== Saccharomyces cerevisiae Glutamine sensor PIB2 (PIB2) [P53191] ==

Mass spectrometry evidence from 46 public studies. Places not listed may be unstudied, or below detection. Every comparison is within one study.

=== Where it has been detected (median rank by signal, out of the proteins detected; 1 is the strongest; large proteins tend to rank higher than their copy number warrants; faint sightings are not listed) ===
colonies; #1400 of 2500 (1 study)
cultured cells; #2100 of 3800 (33 studies, middle half 1700 to 2300)

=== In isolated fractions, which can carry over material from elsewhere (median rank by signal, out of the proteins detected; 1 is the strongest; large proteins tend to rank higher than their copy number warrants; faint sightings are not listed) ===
cultured cells, vacuoles; #520 of 2100 (1 study)
cultured cells, 6,000 g pellet; #1200 of 4000 (1 study)

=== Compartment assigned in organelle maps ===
vacuole; yeast cells

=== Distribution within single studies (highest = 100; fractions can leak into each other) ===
fractions of cultured cells: 30 kDa filter retentate 100, 50 kDa filter retentate 69, 100 kDa filter retentate 18
fractions of cultured cells: 6,000 g pellet 100, 3,000 g pellet 63, 1,000 g pellet 50, 12,000 g pellet 42, down to 24,000 g pellet 6

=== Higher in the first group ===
wild-type Saccharomyces cerevisiae cells grown in SCD medium; tunicamycin (4 h) vs untreated, in rpn4 deletion cells: 2× (n=4)
chromatin fraction of alpha-factor G1-arrested Saccharomyces cerevisiae cells; Zeocin vs untreated, in wild-type cells: 1.3× (n=3)
haploid Saccharomyces cerevisiae cells grown in SCD medium; prior heat shock vs no heat shock, 1 h glucose starvation: 1.7× (n=4)

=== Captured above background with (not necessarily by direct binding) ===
anti-HA pull-downs from Saccharomyces cerevisiae cell lysates; HA-PUB1 WT pull-down vs background control pull-down: 6.6× (n=5)
anti-HA pull-downs from Saccharomyces cerevisiae cell lysates; HA-PUB1 mutant N pull-down vs background control pull-down: 2.7× (n=5)
streptavidin pull-downs from Saccharomyces cerevisiae cells overexpressing Pex3 under the TEF1 promoter, grown in YPAD with biotin; Pex3-TurboID pull-down vs control without TurboID, both with 100 µM biotin for 3 h: quantified only in Pex3-TurboID (n=3)

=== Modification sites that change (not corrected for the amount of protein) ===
S113 phosphorylation (P53191): Saccharomyces cerevisiae cells grown in synthetic dextrose complete medium; rapamycin for 1 h vs untreated, in npr1 deletion cells: 10× lower (n=3)
S113 phosphorylation (P53191): Saccharomyces cerevisiae wild-type cells grown in synthetic dextrose complete medium; nitrogen starvation vs exponential growth, wild type: 5.4× lower (n=6)
S113 phosphorylation (P53191): Saccharomyces cerevisiae BY4741 cells; starvation vs exponential growth: 4.8× lower (n=2)
S118 phosphorylation (P53191): Saccharomyces cerevisiae cells grown in synthetic dextrose complete medium; rapamycin for 1 h vs untreated, in npr1 deletion cells: 8.8× lower (n=3)
S124 phosphorylation (P53191): Saccharomyces cerevisiae cells grown in synthetic dextrose complete medium; rapamycin for 1 h vs untreated, in npr1 deletion cells: 1.6× lower (n=3)
S124 phosphorylation (P53191): Saccharomyces cerevisiae wild-type cells grown in synthetic dextrose complete medium; nitrogen starvation vs exponential growth, wild type: 1.6× lower (n=6)
S132 and/or S135 phosphorylation (P53191): Saccharomyces cerevisiae wild-type cells grown in synthetic dextrose complete medium; nitrogen starvation vs exponential growth, wild type: 6.8× lower (n=6)
S174 phosphorylation (P53191): Saccharomyces cerevisiae wild-type cells grown in synthetic dextrose complete medium; nitrogen starvation vs exponential growth, wild type: 2.4× lower (n=6)
S174 phosphorylation (P53191): Saccharomyces cerevisiae BY4741 cells; starvation vs exponential growth: 3.4× higher (n=2)
S225 phosphorylation (P53191): Saccharomyces cerevisiae wild-type cells grown in synthetic dextrose complete medium; nitrogen starvation vs exponential growth, wild type: 3.1× lower (n=6)
S268 phosphorylation (P53191): Saccharomyces cerevisiae wild-type cells grown in synthetic dextrose complete medium; nitrogen starvation vs exponential growth, wild type: 5.9× lower (n=6)
S270 phosphorylation (P53191): Saccharomyces cerevisiae wild-type cells grown in synthetic dextrose complete medium; nitrogen starvation vs exponential growth, wild type: 2.1× lower (n=6)
S377 phosphorylation (P53191): Saccharomyces cerevisiae wild-type cells grown in synthetic dextrose complete medium; nitrogen starvation vs exponential growth, wild type: 3.3× higher (n=6)
S379 phosphorylation (P53191): Saccharomyces cerevisiae wild-type cells grown in synthetic dextrose complete medium; nitrogen starvation vs exponential growth, wild type: 1.6× lower (n=6)
S381 phosphorylation (P53191): Saccharomyces cerevisiae BY4741 cells; starvation vs exponential growth: 4.3× lower (n=2)
S399 phosphorylation (P53191): Saccharomyces cerevisiae cells grown in synthetic dextrose complete medium; rapamycin for 1 h vs untreated, in npr1 deletion cells: 1.9× lower (n=3)
S399 phosphorylation (P53191): Saccharomyces cerevisiae wild-type cells grown in synthetic dextrose complete medium; nitrogen starvation vs exponential growth, wild type: 1.5× higher (n=6)
S402 phosphorylation (P53191): Saccharomyces cerevisiae cells grown in synthetic dextrose complete medium; rapamycin for 1 h vs untreated, in npr1 deletion cells: 2.4× lower (n=3)
S434 phosphorylation (P53191): Saccharomyces cerevisiae wild-type cells grown in synthetic dextrose complete medium; nitrogen starvation vs exponential growth, wild type: 28× higher (n=6)
S46 phosphorylation (P53191): Saccharomyces cerevisiae wild-type cells grown in synthetic dextrose complete medium; nitrogen starvation vs exponential growth, wild type: 5× lower (n=6)
S53 phosphorylation (P53191): Saccharomyces cerevisiae cells grown in SD medium; 8 days of starvation vs exponential growth, both untreated: 7.3× lower (n=3)
S53 phosphorylation (P53191): Saccharomyces cerevisiae BY4741 cells; starvation vs exponential growth: 9.5× lower (n=2)
S6 phosphorylation (P53191): Saccharomyces cerevisiae cells grown in synthetic dextrose complete medium; rapamycin for 1 h vs untreated, in npr1 deletion cells: 2.3× lower (n=3)
S6 phosphorylation (P53191): Saccharomyces cerevisiae wild-type cells grown in synthetic dextrose complete medium; nitrogen starvation vs exponential growth, wild type: 2.2× lower (n=6)
S6 phosphorylation (P53191): Saccharomyces cerevisiae BY4741 cells; starvation vs exponential growth: quantified only in Exponential (n=2)
S82 phosphorylation (P53191): Saccharomyces cerevisiae cells grown in synthetic dextrose complete medium; rapamycin for 1 h vs untreated, in npr1 deletion cells: 3.6× lower (n=3)
S82 phosphorylation (P53191): Saccharomyces cerevisiae wild-type cells grown in synthetic dextrose complete medium; nitrogen starvation vs exponential growth, wild type: 7.6× lower (n=6)
S96 phosphorylation (P53191): Saccharomyces cerevisiae wild-type cells grown in synthetic dextrose complete medium; nitrogen starvation vs exponential growth, wild type: 6.5× lower (n=6)
S97 phosphorylation (P53191): Saccharomyces cerevisiae cells grown in synthetic dextrose complete medium; rapamycin for 1 h vs untreated, in npr1 deletion cells: 10× lower (n=3)
S97 phosphorylation (P53191): Saccharomyces cerevisiae cells grown in SD medium; heat shock vs exponential growth, both untreated: 5.2× higher (n=3)
S97 phosphorylation (P53191): Saccharomyces cerevisiae wild-type cells grown in synthetic dextrose complete medium; nitrogen starvation vs exponential growth, wild type: 12× lower (n=6)
T10 phosphorylation (P53191): Saccharomyces cerevisiae wild-type cells grown in synthetic dextrose complete medium; nitrogen starvation vs exponential growth, wild type: 3.2× lower (n=6)
T2 phosphorylation (P53191): Saccharomyces cerevisiae wild-type cells grown in synthetic dextrose complete medium; nitrogen starvation vs exponential growth, wild type: 1.5× lower (n=6)
T432 phosphorylation (P53191): Saccharomyces cerevisiae wild-type cells grown in synthetic dextrose complete medium; nitrogen starvation vs exponential growth, wild type: 20× higher (n=6)
T50 phosphorylation (P53191): Saccharomyces cerevisiae cells grown in SD medium; heat shock vs exponential growth, both untreated: quantified only in heat shock untreated (n=3)
T56 phosphorylation (P53191): Saccharomyces cerevisiae cells grown in synthetic dextrose complete medium; rapamycin for 1 h vs untreated, in npr1 deletion cells: 3.4× lower (n=3)
T56 phosphorylation (P53191): Saccharomyces cerevisiae wild-type cells grown in synthetic dextrose complete medium; nitrogen starvation vs exponential growth, wild type: 7.4× lower (n=6)
T592 phosphorylation (P53191): Saccharomyces cerevisiae cells grown in SD medium; 8 days of starvation vs exponential growth, both untreated: quantified only in day 8 untreated (n=3)